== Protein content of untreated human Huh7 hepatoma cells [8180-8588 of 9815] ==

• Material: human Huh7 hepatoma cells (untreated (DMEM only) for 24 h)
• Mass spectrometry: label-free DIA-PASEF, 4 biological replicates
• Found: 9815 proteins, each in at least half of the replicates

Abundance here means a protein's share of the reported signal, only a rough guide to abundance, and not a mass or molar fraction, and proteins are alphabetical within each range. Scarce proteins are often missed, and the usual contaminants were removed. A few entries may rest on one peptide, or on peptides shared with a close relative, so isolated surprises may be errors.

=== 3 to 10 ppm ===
Symbol	Accession	Protein name
ABHD3	Q8WU67	Phospholipase ABHD3
ACAP1	Q15027	Arf-GAP with coiled-coil, ANK repeat and PH domain-containing protein 1
ACP5	P13686	Tartrate-resistant acid phosphatase type 5
ACSM2B	Q68CK6	Acyl-coenzyme A synthetase ACSM2B, mitochondrial
ADAMTSL4	Q6UY14	ADAMTS-like protein 4
ADCY1	Q08828	Adenylate cyclase type 1
AFG1L	Q8WV93	AFG1-like ATPase
AGXT2	Q9BYV1	Alanine--glyoxylate aminotransferase 2, mitochondrial
AJM1	C9J069	Apical junction component 1 homolog
ALKBH2	Q6NS38	DNA oxidative demethylase ALKBH2
ALKBH3	Q96Q83	Alpha-ketoglutarate-dependent dioxygenase alkB homolog 3
ALPK3	Q96L96	Alpha-protein kinase 3
AMOTL2	Q9Y2J4	Angiomotin-like protein 2
ANKRD50	Q9ULJ7	Ankyrin repeat domain-containing protein 50
AP3M2	P53677	AP-3 complex subunit mu-2
AP5S1	Q9NUS5	AP-5 complex subunit sigma-1
APBA1	Q02410	Amyloid-beta A4 precursor protein-binding family A member 1
APOBEC3C	Q9NRW3	DNA dC->dU-editing enzyme APOBEC-3C
AREG	P15514	Amphiregulin
ARHGDIB	P52566	Rho GDP-dissociation inhibitor 2
ASAH2	Q9NR71	Neutral ceramidase
ASTE1	Q2TB18	Single-strand DNA endonuclease ASTE1
B4GALNT3	Q6L9W6	Beta-1,4-N-acetylgalactosaminyltransferase 3
BAMBI	Q13145	BMP and activin membrane-bound inhibitor homolog
BCAS1	O75363	Breast carcinoma-amplified sequence 1
BCL9	O00512	B-cell CLL/lymphoma 9 protein
BOK	Q9UMX3	Bcl-2-related ovarian killer protein
BRCA1	P38398	Breast cancer type 1 susceptibility protein
BTBD1	Q9H0C5	BTB/POZ domain-containing protein 1
BTBD7	Q9P203	BTB/POZ domain-containing protein 7
C11orf52	Q96A22	Uncharacterized protein C11orf52
C12orf60	Q5U649	Uncharacterized protein C12orf60
C1D	Q13901	Nuclear nucleic acid-binding protein C1D
C1QTNF3	Q9BXJ4	Complement C1q tumor necrosis factor-related protein 3
C1RL	Q9NZP8	Complement C1r subcomponent-like protein
C2CD2L	O14523	Phospholipid transfer protein C2CD2L
C5orf34	Q96MH7	Uncharacterized protein C5orf34
CA13	Q8N1Q1	Carbonic anhydrase 13
CADPS	Q9ULU8	Calcium-dependent secretion activator 1
CAPN15	O75808	Calpain-15
CASZ1	Q86V15	Zinc finger protein castor homolog 1
CBX6	O95503	Chromobox protein homolog 6
CC2D2A	Q9P2K1	Coiled-coil and C2 domain-containing protein 2A
CCDC149	Q6ZUS6	Coiled-coil domain-containing protein 149
CCDC77	Q9BR77	Coiled-coil domain-containing protein 77
CCNC	P24863	Cyclin-C
CD74	P04233	HLA class II histocompatibility antigen gamma chain
CDIN1	Q9Y2V0	CDAN1-interacting nuclease 1
CDK14	O94921	Cyclin-dependent kinase 14
CDK18	Q07002	Cyclin-dependent kinase 18
CDKL5	O76039	Cyclin-dependent kinase-like 5
CECR2	Q9BXF3	Chromatin remodeling regulator CECR2
CERK	Q8TCT0	Ceramide kinase
CFAP54	Q96N23	Cilia- and flagella-associated protein 54
CHAD	O15335	Chondroadherin
CHD6	Q8TD26	Chromodomain-helicase-DNA-binding protein 6
CHST6	Q9GZX3	Carbohydrate sulfotransferase 6
CINP	Q9BW66	Cyclin-dependent kinase 2-interacting protein
CKMT1A	P12532	Creatine kinase U-type, mitochondrial
CLIC3	O95833	Chloride intracellular channel protein 3
CLK4	Q9HAZ1	Dual specificity protein kinase CLK4
CLTRN	Q9HBJ8	Collectrin
CMTR2	Q8IYT2	Cap-specific mRNA (nucleoside-2'-O-)-methyltransferase 2
COL5A1	P20908	Collagen alpha-1(V) chain
COMP	P49747	Cartilage oligomeric matrix protein
COQ10B	Q9H8M1	Coenzyme Q-binding protein COQ10 homolog B, mitochondrial
CRABP1	P29762	Cellular retinoic acid-binding protein 1
CRIM1	Q9NZV1	Cysteine-rich motor neuron 1 protein
CRTC3	Q6UUV7	CREB-regulated transcription coactivator 3
CRY1	Q16526	Cryptochrome-1
CSF1	P09603	Macrophage colony-stimulating factor 1
CUEDC1	Q9NWM3	CUE domain-containing protein 1
CUTC	Q9NTM9	Copper homeostasis protein cutC homolog
DAGLA	Q9Y4D2	Diacylglycerol lipase-alpha
DDX11	Q96FC9	ATP-dependent DNA helicase DDX11
DENND5A	Q6IQ26	DENN domain-containing protein 5A
DEPDC5	O75140	GATOR1 complex protein DEPDC5
DEPTOR	Q8TB45	DEP domain-containing mTOR-interacting protein
DESI1	Q6ICB0	Desumoylating isopeptidase 1
DGLUCY	Q7Z3D6	D-glutamate cyclase, mitochondrial
DIPK1B	Q5VUD6	Divergent protein kinase domain 1B
DNAJC22	Q8N4W6	DnaJ homolog subfamily C member 22
DNASE1L1	P49184	Deoxyribonuclease-1-like 1
DPH6	Q7L8W6	Diphthine--ammonia ligase
DSE	Q9UL01	Dermatan-sulfate epimerase
DUSP14	O95147	Dual specificity protein phosphatase 14
DUSP5	Q16690	Dual specificity protein phosphatase 5
DYNC2LI1	Q8TCX1	Cytoplasmic dynein 2 light intermediate chain 1
DZIP3	Q86Y13	E3 ubiquitin-protein ligase DZIP3
ELOF1	P60002	Transcription elongation factor 1 homolog
ENPP2	Q13822	Autotaxin
ENTPD4	Q9Y227	Ectonucleoside triphosphate diphosphohydrolase 4
ERCC6	Q03468	DNA excision repair protein ERCC-6
ETV3	P41162	ETS translocation variant 3
EVL	Q9UI08	Ena/VASP-like protein
EXT1	Q16394	Exostosin-1
EYA4	O95677	Protein phosphatase EYA4
FAAH	O00519	Fatty-acid amide hydrolase 1
FAHD2B	Q6P2I3	Oxaloacetate tautomerase FAHD2B, mitochondrial
FAM110A	Q9BQ89	Protein FAM110A
FAM117A	Q9C073	Protein FAM117A
FAM185A	Q8N0U4	Protein FAM185A
FAM234B	A2RU67	Protein FAM234B
FAM98C	Q17RN3	Protein FAM98C
FASTK	Q14296	Fas-activated serine/threonine kinase
FBXO17	Q96EF6	F-box only protein 17
FBXO45	P0C2W1	F-box/SPRY domain-containing protein 1
FBXO5	Q9UKT4	F-box only protein 5
FERMT1	Q9BQL6	Fermitin family homolog 1
FGFRL1	Q8N441	Fibroblast growth factor receptor-like 1
FICD	Q9BVA6	Protein adenylyltransferase FICD
FNIP1	Q8TF40	Folliculin-interacting protein 1
FOSL1	P15407	Fos-related antigen 1
FOXA3	P55318	Hepatocyte nuclear factor 3-gamma
FOXM1	Q08050	Forkhead box protein M1
FOXRED2	Q8IWF2	FAD-dependent oxidoreductase domain-containing protein 2
FRA10AC1	Q70Z53	Protein FRA10AC1
FUT10	Q6P4F1	GDP-fucose protein O-fucosyltransferase 3
FZR1	Q9UM11	Fizzy-related protein homolog
G6PC3	Q9BUM1	Glucose-6-phosphatase 3
GALNT11	Q8NCW6	Polypeptide N-acetylgalactosaminyltransferase 11
GALNT16	Q8N428	Polypeptide N-acetylgalactosaminyltransferase 16
GALNT7	Q86SF2	N-acetylgalactosaminyltransferase 7
GAP43	P17677	Neuromodulin
GAREM1	Q9H706	GRB2-associated and regulator of MAPK protein 1
GK5	Q6ZS86	Glycerol kinase 5
GLI4	P10075	Zinc finger protein GLI4
GMEB1	Q9Y692	Glucocorticoid modulatory element-binding protein 1
GNB5	O14775	Guanine nucleotide-binding protein subunit beta-5
GP2	P55259	Pancreatic secretory granule membrane major glycoprotein GP2
GPANK1	O95872	G patch domain and ankyrin repeat-containing protein 1
GPATCH3	Q96I76	G patch domain-containing protein 3
GPRASP2	Q96D09	G-protein coupled receptor-associated sorting protein 2
GSTA4	O15217	Glutathione S-transferase A4
GTF3A	Q92664	Transcription factor IIIA
GXYLT2	A0PJZ3	Glucoside xylosyltransferase 2
HABP2	Q14520	Factor VII-activating protease
HAL	P42357	Histidine ammonia-lyase
HCFC2	Q9Y5Z7	Host cell factor 2
HEXIM2	Q96MH2	Protein HEXIM2
HID1	Q8IV36	Protein HID1
HMGXB3	Q12766	HMG domain-containing protein 3
HPS4	Q9NQG7	BLOC-3 complex member HPS4
HS6ST2	Q96MM7	Heparan-sulfate 6-O-sulfotransferase 2
HSD11B2	P80365	11-beta-hydroxysteroid dehydrogenase type 2
HSF2	Q03933	Heat shock factor protein 2
HSPBAP1	Q96EW2	HSPB1-associated protein 1
HYDIN	Q4G0P3	Hydrocephalus-inducing protein homolog
IFFO2	Q5TF58	Intermediate filament family orphan 2
IFT56	A0AVF1	Intraflagellar transport protein 56
IGDCC3	Q8IVU1	Immunoglobulin superfamily DCC subclass member 3
IGFALS	P35858	Insulin-like growth factor-binding protein complex acid labile subunit
IGFBP3	P17936	Insulin-like growth factor-binding protein 3
IGFBP6	P24592	Insulin-like growth factor-binding protein 6
IL10RB	Q08334	Interleukin-10 receptor subunit beta
INA	Q16352	Alpha-internexin
INIP	Q9NRY2	SOSS complex subunit C
INPP5B	P32019	Type II inositol 1,4,5-trisphosphate 5-phosphatase
ITGA9	Q13797	Integrin alpha-9
ITGB3	P05106	Integrin beta-3
ITGB3BP	Q13352	Centromere protein R
ITPKC	Q96DU7	Inositol-trisphosphate 3-kinase C
JAK2	O60674	Tyrosine-protein kinase JAK2
JRK	O75564	Jerky protein homolog
KAT2B	Q92831	Histone acetyltransferase KAT2B
KBTBD4	Q9NVX7	Kelch repeat and BTB domain-containing protein 4
KBTBD6	Q86V97	Kelch repeat and BTB domain-containing protein 6
KCNH7	Q9NS40	Voltage-gated inwardly rectifying potassium channel KCNH7
KCTD14	Q9BQ13	BTB/POZ domain-containing protein KCTD14
KDELR1	P24390	ER lumen protein-retaining receptor 1
KLF12	Q9Y4X4	Krueppel-like factor 12
KLF3	P57682	Krueppel-like factor 3
KLHDC3	Q9BQ90	Kelch domain-containing protein 3
KLHL13	Q9P2N7	Kelch-like protein 13
KLHL24	Q6TFL4	Kelch-like protein 24
KLHL9	Q9P2J3	Kelch-like protein 9
KPTN	Q9Y664	KICSTOR complex protein kaptin
LACC1	Q8IV20	Purine nucleoside phosphorylase LACC1
LAGE3	Q14657	EKC/KEOPS complex subunit LAGE3
LAMA3	Q16787	Laminin subunit alpha-3
LARP1B	Q659C4	La-related protein 1B
LGALS1	P09382	Galectin-1
LGR5	O75473	Leucine-rich repeat-containing G-protein coupled receptor 5
LIMK2	P53671	LIM domain kinase 2
LIN52	Q52LA3	Protein lin-52 homolog
LNX2	Q8N448	Ligand of Numb protein X 2
LPCAT4	Q643R3	Lysophospholipid acyltransferase LPCAT4
LPIN1	Q14693	Phosphatidate phosphatase LPIN1
LRP4	O75096	Low-density lipoprotein receptor-related protein 4
LZTS2	Q9BRK4	Leucine zipper putative tumor suppressor 2
MAFG	O15525	Transcription factor MafG
MAGI2	Q86UL8	Membrane-associated guanylate kinase, WW and PDZ domain-containing protein 2
MAP4K2	Q12851	Mitogen-activated protein kinase kinase kinase kinase 2
MCL1	Q07820	Induced myeloid leukemia cell differentiation protein Mcl-1
MDFIC	Q9P1T7	MyoD family inhibitor domain-containing protein
MED13L	Q71F56	Mediator of RNA polymerase II transcription subunit 13-like
METTL25	Q8N6Q8	Probable methyltransferase-like protein 25
MICALL2	Q8IY33	MICAL-like protein 2
MICB	Q29980	MHC class I polypeptide-related sequence B
MICU3	Q86XE3	Calcium uptake protein 3, mitochondrial
MIER3	Q7Z3K6	Mesoderm induction early response protein 3
MIIP	Q5JXC2	Migration and invasion-inhibitory protein
MLXIP	Q9HAP2	MLX-interacting protein
MMAA	Q8IVH4	Methylmalonic aciduria type A protein, mitochondrial
MMD	Q15546	Monocyte to macrophage differentiation factor
MND1	Q9BWT6	Meiotic nuclear division protein 1 homolog
MOCOS	Q96EN8	Molybdenum cofactor sulfurase
MPHOSPH9	Q99550	M-phase phosphoprotein 9
MRNIP	Q6NTE8	MRN complex-interacting protein
MTMR4	Q9NYA4	Phosphatidylinositol-3,5-bisphosphate 3-phosphatase MTMR4
MTRFR	Q9H3J6	Mitochondrial translation release factor in rescue
MVP	Q14764	Major vault protein
MX2	P20592	Interferon-induced GTP-binding protein Mx2
MYO5C	Q9NQX4	Unconventional myosin-Vc
NBR1	Q14596	Next to BRCA1 gene 1 protein
NCKAP5L	Q9HCH0	Nck-associated protein 5-like
NCOR2	Q9Y618	Nuclear receptor corepressor 2
NDST2	P52849	Bifunctional heparan sulfate N-deacetylase/N-sulfotransferase 2
NEK4	P51957	Serine/threonine-protein kinase Nek4
NFATC3	Q12968	Nuclear factor of activated T-cells, cytoplasmic 3
NFKBIA	P25963	NF-kappa-B inhibitor alpha
NMRAL1	Q9HBL8	NmrA-like family domain-containing protein 1
NOL12	Q9UGY1	Nucleolar protein 12
NOMO2	Q5JPE7	BOS complex subunit NOMO2
NOTCH3	Q9UM47	Neurogenic locus notch homolog protein 3
NPC1L1	Q9UHC9	NPC1-like intracellular cholesterol transporter 1
NPHP4	O75161	Nephrocystin-4
NRBP2	Q9NSY0	Nuclear receptor-binding protein 2
NTAQ1	Q96HA8	Protein N-terminal glutamine amidohydrolase
NUDT18	Q6ZVK8	8-oxo-dGDP phosphatase NUDT18
NUDT6	P53370	Nucleoside diphosphate-linked moiety X motif 6
NUDT7	P0C024	Peroxisomal coenzyme A diphosphatase NUDT7
ODAD4	Q96NG3	Outer dynein arm-docking complex subunit 4
OGG1	O15527	N-glycosylase/DNA lyase
ONECUT2	O95948	One cut domain family member 2
OTUD3	Q5T2D3	OTU domain-containing protein 3
PANK1	Q8TE04	Pantothenate kinase 1
PAOX	Q6QHF9	Peroxisomal N(1)-acetyl-spermine/spermidine oxidase
PCDHGB5	Q9Y5G0	Protocadherin gamma-B5
PCNX4	Q63HM2	Pecanex-like protein 4
PCOLCE2	Q9UKZ9	Procollagen C-endopeptidase enhancer 2
PCP4L1	A6NKN8	Purkinje cell protein 4-like protein 1
PEX26	Q7Z412	Peroxisome assembly protein 26
PGAP4	Q9BRR3	GPI-N-acetylgalactosamine transferase PGAP4
PGGHG	Q32M88	Protein-glucosylgalactosylhydroxylysine glucosidase
PGS1	Q32NB8	CDP-diacylglycerol--glycerol-3-phosphate 3-phosphatidyltransferase, mitochondrial
PHYKPL	Q8IUZ5	5-phosphohydroxy-L-lysine phospho-lyase
PIGM	Q9H3S5	GPI alpha-1,4-mannosyltransferase I, catalytic subunit
PIGW	Q7Z7B1	Glucosaminyl-phosphatidylinositol-acyltransferase PIGW
PIP5K1A	Q99755	Phosphatidylinositol 4-phosphate 5-kinase type-1 alpha
PIP5K1C	O60331	Phosphatidylinositol 4-phosphate 5-kinase type-1 gamma
PKLR	P30613	Pyruvate kinase PKLR
PKNOX1	P55347	Homeobox protein PKNOX1
PLAGL2	Q9UPG8	Zinc finger protein PLAGL2
PLCXD3	Q63HM9	PI-PLC X domain-containing protein 3
PLEK	P08567	Pleckstrin
PLEKHG1	Q9ULL1	Pleckstrin homology domain-containing family G member 1
PLEKHM2	Q8IWE5	Pleckstrin homology domain-containing family M member 2
PLTP	P55058	Phospholipid transfer protein
PLXNA2	O75051	Plexin-A2
POC1A	Q8NBT0	POC1 centriolar protein homolog A
POC5	Q8NA72	Centrosomal protein POC5
POLD4	Q9HCU8	DNA polymerase delta subunit 4
POLI	Q9UNA4	DNA polymerase iota
POLK	Q9UBT6	DNA polymerase kappa
PPP1R11	O60927	E3 ubiquitin-protein ligase PPP1R11
PPP1R13B	Q96KQ4	Apoptosis-stimulating of p53 protein 1
PRLR	P16471	Prolactin receptor
PRPS2	P11908	Ribose-phosphate pyrophosphokinase 2
PRR14	Q9BWN1	Proline-rich protein 14
PRXL2B	Q8TBF2	Prostamide/prostaglandin F synthase
PTOV1	Q86YD1	Prostate tumor-overexpressed gene 1 protein
PTPN14	Q15678	Tyrosine-protein phosphatase non-receptor type 14
PWWP2B	Q6NUJ5	PWWP domain-containing protein 2B
PYROXD1	Q8WU10	Pyridine nucleotide-disulfide oxidoreductase domain-containing protein 1
RAB11FIP4	Q86YS3	Rab11 family-interacting protein 4
RAB15	P59190	Ras-related protein Rab-15
RAB3A	P20336	Ras-related protein Rab-3A
RALYL	Q86SE5	RNA-binding Raly-like protein
RASSF3	Q86WH2	Ras association domain-containing protein 3
RASSF9	O75901	Ras association domain-containing protein 9
RAVER2	Q9HCJ3	Ribonucleoprotein PTB-binding 2
RCHY1	Q96PM5	RING finger and CHY zinc finger domain-containing protein 1
RCN3	Q96D15	Reticulocalbin-3
REEP3	Q6NUK4	Receptor expression-enhancing protein 3
RELT	Q969Z4	Tumor necrosis factor receptor superfamily member 19L
RESF1	Q9HCM1	Retroelement silencing factor 1
RFTN2	Q52LD8	Raftlin-2
RFX3	P48380	Transcription factor RFX3
RFX7	Q2KHR2	DNA-binding protein RFX7
RIC8B	Q9NVN3	Chaperone Ric-8B
RNF11	Q9Y3C5	RING finger protein 11
RNF123	Q5XPI4	E3 ubiquitin-protein ligase RNF123
RNF133	Q8WVZ7	E3 ubiquitin-protein ligase RNF133
RNF216	Q9NWF9	E3 ubiquitin-protein ligase RNF216
RNF6	Q9Y252	E3 ubiquitin-protein ligase RNF6
RTL8C	A6ZKI3	Retrotransposon Gag-like protein 8C
RUBCN	Q92622	Run domain Beclin-1-interacting and cysteine-rich domain-containing protein
RWDD2A	Q9UIY3	RWD domain-containing protein 2A
RWDD3	Q9Y3V2	RWD domain-containing protein 3
SEMA4B	Q9NPR2	Semaphorin-4B
SENP5	Q96HI0	Sentrin-specific protease 5
SETD5	Q9C0A6	Histone-lysine N-methyltransferase SETD5
SEZ6L2	Q6UXD5	Seizure 6-like protein 2
SHBG	P04278	Sex hormone-binding globulin
SHFL	Q9NUL5	Shiftless antiviral inhibitor of ribosomal frameshifting protein
SHKBP1	Q8TBC3	SH3KBP1-binding protein 1
SLC10A7	Q0GE19	Sodium/bile acid cotransporter 7
SLC25A14	O95258	Brain mitochondrial carrier protein 1
SLC25A28	Q96A46	Mitoferrin-2
SLC25A35	Q3KQZ1	Solute carrier family 25 member 35
SLC25A43	Q8WUT9	Solute carrier family 25 member 43
SLC2A4	P14672	Solute carrier family 2, facilitated glucose transporter member 4
SLC35A5	Q9BS91	UDP-sugar transporter protein SLC35A5
SLC35B3	Q9H1N7	Adenosine 3'-phospho 5'-phosphosulfate transporter 2
SLC38A4	Q969I6	Sodium-coupled neutral amino acid transporter 4
SLC5A3	P53794	Sodium/myo-inositol cotransporter
SLCO4C1	Q6ZQN7	Solute carrier organic anion transporter family member 4C1
SLF2	Q8IX21	SMC5-SMC6 complex localization factor protein 2
SMAD1	Q15797	Mothers against decapentaplegic homolog 1
SMPD2	O60906	Sphingomyelin phosphodiesterase 2
SNCA	P37840	Alpha-synuclein
SOX4	Q06945	Transcription factor SOX-4
SP110	Q9HB58	Sp110 nuclear body protein
SP2	Q02086	Transcription factor Sp2
SPINT1	O43278	Kunitz-type protease inhibitor 1
SRF	P11831	Serum response factor
SRGAP1	Q7Z6B7	SLIT-ROBO Rho GTPase-activating protein 1
SSH1	Q8WYL5	Protein phosphatase Slingshot homolog 1
ST13	P50502	Hsc70-interacting protein
ST3GAL1	Q11201	CMP-N-acetylneuraminate-beta-galactosamide-alpha-2,3-sialyltransferase 1
STARD4	Q96DR4	StAR-related lipid transfer protein 4
STK17A	Q9UEE5	Serine/threonine-protein kinase 17A
STK17B	O94768	Serine/threonine-protein kinase 17B
STMN3	Q9NZ72	Stathmin-3
SULT1A3/SULT1A4	P0DMM9	Sulfotransferase 1A3
SV2A	Q7L0J3	Synaptic vesicle glycoprotein 2A
SYP	P08247	Synaptophysin
TADA2A	O75478	Transcriptional adapter 2-alpha
TAF1A	Q15573	TATA box-binding protein-associated factor RNA polymerase I subunit A
TAGLN3	Q9UI15	Transgelin-3
TBX3	O15119	T-box transcription factor TBX3
TCAIM	Q8N3R3	T-cell activation inhibitor, mitochondrial
TEAD3	Q99594	Transcriptional enhancer factor TEF-5
TEDC2	Q7L2K0	Tubulin epsilon and delta complex protein 2
TEF	Q10587	Thyrotroph embryonic factor
TGFBR3	Q03167	Transforming growth factor beta receptor type 3
TICRR	Q7Z2Z1	Treslin
TIGD2	Q4W5G0	Tigger transposable element-derived protein 2
TM2D3	Q9BRN9	TM2 domain-containing protein 3
TMC6	Q7Z403	Transmembrane channel-like protein 6
TMEM127	O75204	Transmembrane protein 127
TMEM161B	Q8NDZ6	Transmembrane protein 161B
TMEM208	Q9BTX3	Transmembrane protein 208
TMEM248	Q9NWD8	Transmembrane protein 248
TMEM268	Q5VZI3	Transmembrane protein 268
TMEM51	Q9NW97	Transmembrane protein 51
TMEM87B	Q96K49	Transmembrane protein 87B
TMLHE	Q9NVH6	Trimethyllysine dioxygenase, mitochondrial
TNRC18	O15417	Trinucleotide repeat-containing gene 18 protein
TOR3A	Q9H497	Torsin-3A
TP53I13	Q8NBR0	Tumor protein p53-inducible protein 13
TPPP3	Q9BW30	Tubulin polymerization-promoting protein family member 3
TRAPPC6A	O75865	Trafficking protein particle complex subunit 6A
TRIM36	Q9NQ86	E3 ubiquitin-protein ligase TRIM36
TRIM41	Q8WV44	E3 ubiquitin-protein ligase TRIM41
TRMT12	Q53H54	tRNA wybutosine-synthesizing protein 2 homolog
TSTD2	Q5T7W7	Thiosulfate sulfurtransferase/rhodanese-like domain-containing protein 2
TTC39A	Q5SRH9	Tetratricopeptide repeat protein 39A
TULP3	O75386	Tubby-related protein 3
UBASH3B	Q8TF42	Ubiquitin-associated and SH3 domain-containing protein B
ULBP3	Q9BZM4	UL16-binding protein 3
UVSSA	Q2YD98	UV-stimulated scaffold protein A
VMAC	Q2NL98	Vimentin-type intermediate filament-associated coiled-coil protein
WDR24	Q96S15	GATOR2 complex protein WDR24
WDR41	Q9HAD4	WD repeat-containing protein 41
WIPF3	A6NGB9	WAS/WASL-interacting protein family member 3
WLS	Q5T9L3	Protein wntless homolog
XIRP1	Q702N8	Xin actin-binding repeat-containing protein 1
YAF2	Q8IY57	YY1-associated factor 2
YIF1B	Q5BJH7	Protein YIF1B
ZBTB14	O43829	Zinc finger and BTB domain-containing protein 14
ZBTB16	Q05516	Zinc finger and BTB domain-containing protein 16
ZBTB3	Q9H5J0	Zinc finger and BTB domain-containing protein 3
ZBTB4	Q9P1Z0	Zinc finger and BTB domain-containing protein 4
ZBTB45	Q96K62	Zinc finger and BTB domain-containing protein 45
ZBTB7B	O15156	Zinc finger and BTB domain-containing protein 7B
ZC3H3	Q8IXZ2	Zinc finger CCCH domain-containing protein 3
ZDHHC24	Q6UX98	Probable palmitoyltransferase ZDHHC24
ZDHHC7	Q9NXF8	Palmitoyltransferase ZDHHC7
ZFP1	Q6P2D0	Zinc finger protein 1 homolog
ZFP37	Q9Y6Q3	Zinc finger protein 37 homolog
ZNF100	Q8IYN0	Zinc finger protein 100
ZNF14	P17017	Zinc finger protein 14
ZNF264	O43296	Zinc finger protein 264
ZNF320	A2RRD8	Zinc finger protein 320
ZNF354A	O60765	Zinc finger protein 354A
ZNF408	Q9H9D4	Zinc finger protein 408
ZNF48	Q96MX3	Zinc finger protein 48
ZNF496	Q96IT1	Zinc finger protein 496
ZNF562	Q6V9R5	Zinc finger protein 562
ZNF639	Q9UID6	Zinc finger protein 639
ZNF740	Q8NDX6	Zinc finger protein 740
ZNF777	Q9ULD5	Zinc finger protein 777
ZNF799	Q96GE5	Zinc finger protein 799
ZNF888	P0CJ79	Zinc finger protein 888
ZNHIT1	O43257	Zinc finger HIT domain-containing protein 1
ZSCAN2	Q7Z7L9	Zinc finger and SCAN domain-containing protein 2
ZUP1	Q96AP4	Zinc finger-containing ubiquitin peptidase 1